# Tcl1b3 (Protein TCL1B3) in Mus musculus

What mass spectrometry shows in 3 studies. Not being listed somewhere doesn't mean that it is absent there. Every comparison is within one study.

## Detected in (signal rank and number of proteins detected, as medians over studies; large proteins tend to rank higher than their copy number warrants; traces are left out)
  oocytes and preimplantation embryos | rank 140 of 2600 (1 study)
  2-cell embryo | rank 530 of 2200 (1 study)
  1-cell embryo | rank 620 of 2500 (1 study)
  4-cell embryo | rank 1000 of 3600 (2 studies, 400 to 1700)
  8-cell embryo | rank 1600 of 3900 (2 studies, 950 to 2300)
  MII oocytes | rank 2000 of 3800 (2 studies, 1500 to 2500)
  morula | rank 2200 of 4300 (2 studies, 1400 to 2900)

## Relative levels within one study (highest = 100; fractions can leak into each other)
  late 2-cell embryo 100, 4-cell embryo 92, late 1-cell embryo 62, 8-cell embryo 59, down to blastocyst 14

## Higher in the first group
  cultured early preimplantation embryos of mice; untreated culture for 12 h vs 0 h: 2.8x (n=2)
  mouse oocytes and preimplantation embryos; late 2-cell embryo vs late 1-cell embryo: 1.5x (n=3)

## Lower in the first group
  cultured early preimplantation embryos of mice; cycloheximide (12 h) vs untreated (12 h): 2.9x (n=2)